SAOUHSC_01456 – PepSY domain-containing protein in Staphylococcus aureus

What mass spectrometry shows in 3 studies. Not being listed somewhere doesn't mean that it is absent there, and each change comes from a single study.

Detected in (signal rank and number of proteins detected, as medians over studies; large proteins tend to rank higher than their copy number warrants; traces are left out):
• cultured cells	rank 920 of 1500 (2 studies, 840 to 1000)

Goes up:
• ciprofloxacin-resistant vs ciprofloxacin-sensitive strain, both in TSB medium, in ciprofloxacin-resistant Staphylococcus aureus (strain NCTC 8325 background) vs ciprofloxacin-sensitive Staphylococcus aureus (strain NCTC 8325 background): 1.9-fold (n=3)
• monensin-resistant mutant 1 vs susceptible parent strain, in Staphylococcus aureus USA300 JE2 strains grown in Mueller-Hinton broth: 2-fold (n=2)
• monensin-resistant mutant 2 vs susceptible parent strain, in Staphylococcus aureus USA300 JE2 strains grown in Mueller-Hinton broth: 1.5-fold (n=2)
• monensin-resistant mutant 4 vs susceptible parent strain, in Staphylococcus aureus USA300 JE2 strains grown in Mueller-Hinton broth: 1.3-fold (n=2)
• 0.39 µM I16 vs DMSO, exponential phase, in Staphylococcus aureus NCTC 8325 cultures in exponential growth phase: 1.6-fold (n=3)